## Uncharacterized protein YwjC (ywjC) in Bacillus subtilis

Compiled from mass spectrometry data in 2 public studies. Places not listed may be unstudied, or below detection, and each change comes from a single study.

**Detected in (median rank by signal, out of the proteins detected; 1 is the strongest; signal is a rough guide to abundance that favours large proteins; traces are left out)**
  cultured cells — #1300 of 2200 (1 study)

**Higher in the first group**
  3% ethanol (60 min) vs untreated [Bacillus subtilis PY79 wild-type cells]: quantified only in WT ethanol (n=3)
  3% ethanol (60 min) vs untreated, in stressosome deletion strain [Bacillus subtilis PY79 cells with clean deletion of rsbRA-rsbS and all other stressosome components]: quantified only in Deletion ethanol (n=3)
  3% ethanol (60 min) vs untreated, in rsbRA/rsbS stop-codon strain [Bacillus subtilis PY79 cells with stop codons in rsbRA and rsbS and deletion of other stressosome components]: quantified only in Stop ethanol (n=3)